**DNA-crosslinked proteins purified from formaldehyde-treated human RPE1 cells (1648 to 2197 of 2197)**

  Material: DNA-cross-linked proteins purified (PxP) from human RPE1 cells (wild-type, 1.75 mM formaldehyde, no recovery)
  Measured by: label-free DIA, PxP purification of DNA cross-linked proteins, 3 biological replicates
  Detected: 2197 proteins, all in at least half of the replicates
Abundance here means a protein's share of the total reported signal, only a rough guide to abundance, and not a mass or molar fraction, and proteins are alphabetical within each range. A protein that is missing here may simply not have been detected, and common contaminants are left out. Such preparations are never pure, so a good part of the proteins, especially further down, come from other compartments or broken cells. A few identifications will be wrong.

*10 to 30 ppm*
AATF; ABCC1; ABLIM1; ABR; ACOT9; ADH1C; ADISSP; AFG2A; AIFM1; AIP; AK2; AKR1B10; ALDH1A3; ANKRD17; AP1G1; AP3M1; ARHGAP35; ARHGDIA; ARHGEF12; ARID1B; ARL3; ARPC1A; ARPC3; ASH2L; ASS1; ATAD2.
ATM; ATP5F1C; ATP5PB; ATP6AP1; ATP6V0D1; ATP6V1A; ATRN; AZGP1; BAZ2A; BCAP31; BICD2; BLVRA; BMI1/PCGF2; BRD1; BRD3; BRD7; BZW2; C1orf174; CAMTA1; CCDC14; CCDC71; CCPG1; CD151; CD81; CDK13; CEBPB.
CENPB; CENPV; CEP128; CEP350; CEP63; CGGBP1; CHD1; CHORDC1; CIRBP; CLCC1; CNOT1; CNOT3; COBLL1; COPS2; COTL1; CPD; CRIM1; CRYBG3; CRYZ; CSK; CTDSPL2; CTH; CTR9; DCBLD2; DDX19A/DDX19B; DENND4C.
DENR; DHX29; DHX36; DLG1; DLGAP4; DNAJB1; DNAJC7; DOCK9; DPP9; DRG2; DUT; EHBP1L1; EIF1; EIF3M; ELAC2; ELOB; EMB; EMD; EMG1; EML2; EPB41L1; EPS15L1; ERCC6L; ERO1A; ERP29; ETFA.
EXOC1; FABP5; FAM114A1; FAM120B; FAM98B; FARSA; FAT1; FAT4; FBLN1; FBXO22; FH; FKBP8; FMN2; FMNL3; FNDC3B; FOCAD; FOXC2; FOXK2; FSAF1; FTO; GAK; GAPVD1; GDI1; GEMIN4; GFM1; GLG1.
GLIPR2; GMPPA; GMPPB; GNB2; GNPNAT1; GOLIM4; GPX8; GSDME; GTF2F2; GTF3C1; HADH; HARS1; HELLS; HIRIP3; HLA-B; HSD17B12; HSPA14; IGF2BP1; IRF2BPL; IRS2; ISG20L2; ITGA6; ITGA7; KDM3B; KIF11; KIF20A.
KMT2D; KNTC1; KPNA6; LARP4B; LCOR; LIG1; LIMD1; LLGL1; LSM2; LSM7; LSM8; M6PR; MALT1; MAN2A1; MAP2K2; MAP7D3; MAPK3; MARK2; MBD2; MED1; MET; METAP2; MIER1; MKRN2; MMS19; MORC3.
MPDZ; MPHOSPH8; MPP1; MRPS5; MTHFD2; MTREX; MYCBP2; MYO18B; MYO1E; NAGA; NBN; NCBP1; NCBP3; NCKAP1; NCOA6; NCOA7; NCOR1; NCOR2; NEK7; NF1; NFKB1; NHLRC2; NMD3; NOL11; NOL8; NOM1.
NOMO3/NOMO1/NOMO2; NOP16; NOP53; NRDC; NSD3; NSUN5; NUDCD1; NUMBL; OFD1; OPTN; PACSIN2; PAIP1; PARD3; PARVA; PDCD4; PDGFRB; PDPK1/PDPK2P; PELO; PEX19; PGAM1; PGM5; PHB1; PHC2; PHF3; PHF5A; PI4KA.
PICALM; PLAA; PLCG1; PLEKHA2; PLIN2; PML; PNPT1; POLR1E; POLR1F; POLR1G; PPIL4; PPP1R13L; PPP2R5D; PPP4C; PPP5C; PRKCA; PRP4K; PRPF38A; PRRC1; PRXL2A; PSMD5; PTBP3; PTCD3; PTPN11; PTPN14; PTPN23.
QRICH1; RAB18; RAB27A; RAB3B; RACGAP1; RAI1; RAP1GDS1; RBBP7; RCC1; RDH11; RFC4; RFX1; RHEB; RHOT2; RIC8A; RNASEH2B; RNF40; RNPS1; ROCK1; RP9; RPS6KA4; RRP15; RTCB; RTF1; RTF2; SCARB2.
SDAD1; SDC4; SHMT1; SIPA1L3; SKIC3; SLC38A2; SLC44A2; SLC4A1AP; SLC7A1; SMAP; SMARCB1; SMARCC1; SMNDC1; SMU1; SNRNP40; SNRPGP15/SNRPG; SNTB1; SNTB2; SNX12; SNX2; SPECC1; SPTLC1; SRBD1; SRSF9; STAM2; STXBP3.
SUCLA2; SUCLG1; SUCLG2; SUPV3L1; SUSD5; TACC3; TAF1; TASOR; TBC1D15; TBC1D5; TBL1XR1; TERF2; TEX10; THUMPD1; TJP2; TLN2; TMEM87A; TMOD3; TMX1; TOMM70; TRRAP; TSFM; TTLL12; TUBB2A; TWF1; TXNIP.
UBE2O; UBE2V1; UBR5; UBR7; UFL1; UIMC1; USP24; USP47; USP8; UTP15; UTP23; VPS26A; WASH3P/WASH2P/WASH6P; WBP2; WDR76; WDR82; WIPI2; XPNPEP1; XRN1; YWHAG; ZC3H11A; ZC3H13; ZFYVE16; ZNF787.

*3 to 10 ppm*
AASS; ACOT1; ACTL6A; AFG3L2; AHSA1; AK1; AK5; ANKLE2; ANKRD13A; ARHGAP21; ARHGEF11; ARHGEF17; ASPSCR1; ATAD1; ATP13A1; ATP6V1B2; ATXN10; AUP1; BAG2; BCAS3; BOP1.
CBX4; CCDC169; CCDC71L; CD2BP2; CDC40; CDC73; CDKN2AIP; CEP290; CHAF1A; CHCHD4; CHMP4B; CIAO1; CISD2; CLPX; CMPK1; CPSF1; CPSF4; CRELD2; CSTF1; CUL1; CUX1.
DCTN4; DDX23; DDX51; DHX57; DLGAP5; DOK1; DPYD; EHMT1; EIF2AK4; EIF2B4; ELP1; EMC1; EPHB2; EXOC5; EXOC7; FAM120C; FAM171A1; FGD4; FKBP5; FLOT2; GJA1.
GMPR2; GNA13; GNE; GOPC; GPATCH4; GSK3B; H2BC26; HELZ2; HERC2; HIBADH; IGFBP3; IPO9; IVD; JMJD1C; JUN; KIAA0753; KIFC1; LAMA2; LAMB2; LARP4; LPIN1.
MCM3AP; MGME1; MRPS31; NAE1; NEDD1; NEDD4L; NELFB; NIN; NOL6; NOL9; NT5C3A; NUP160; OCIAD2; OCRL; OXCT1; P4HA1; PARG; PATL1; PCYT2; PDXDC1; PFDN6.
PFKM; PGRMC1; PHAX; PLEKHA5; PLPBP; PLRG1; PNKP; PNO1; POLD3; POLR3A; POM121C; PPME1; PPP1R10; PPP6R1; PRPF3; PSD3; PSMD6; PSMD9; PSMG1; PTK2; PUS1.
PUS7; PYCR2; QSOX1; RAB13; RAPGEF6; RASA1; RASA2; RELCH; RPRD2; RUFY1; SART3; SFSWAP; SHFL; SIRPA; SLC4A2; SLC4A7; SMARCD3; SNRNP70; SNX27; SNX5; SP3.
SPCS2; SRGAP2; SSH1; SSX2IP; STARD13; STEAP3; STK10; STRN; STX17; STX7; SUZ12; SWAP70; SYNJ2; TBC1D4; TCF7L2; TGFB2; TK1; TMF1; TNS2; TRMT2A; TRUB1.
TSN; UBE2N/UBE2NL; USP39; UTP25; UTP3; VAC14; VRK2; YTHDC2; ZC2HC1A; ZCCHC17; ZMYND8; ZNF318; ZNF384; ZNF687.

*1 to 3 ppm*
ARRB2; NT5C1A; RAET1L/RAET1G/ULBP2; TBL3; TWSG1.

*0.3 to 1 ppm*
MYH11.